trpA – Tryptophan synthase alpha chain in Helicobacter pylori [Q9ZJV0]

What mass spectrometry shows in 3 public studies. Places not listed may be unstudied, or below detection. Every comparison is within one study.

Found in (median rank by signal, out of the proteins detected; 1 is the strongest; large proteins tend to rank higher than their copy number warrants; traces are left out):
* cultured cells — rank 500 of 1100 (3 studies, 460 to 1400)

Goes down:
* shaving supernatant of live Helicobacter pylori strain J99 cells; trypsin shaving vs no trypsin, 10 min, unfixed cells: 1.5x (n=4)
* shaving supernatant of live Helicobacter pylori strain J99 cells; trypsin shaving vs no trypsin, 30 min, unfixed cells: 1.6x (n=4)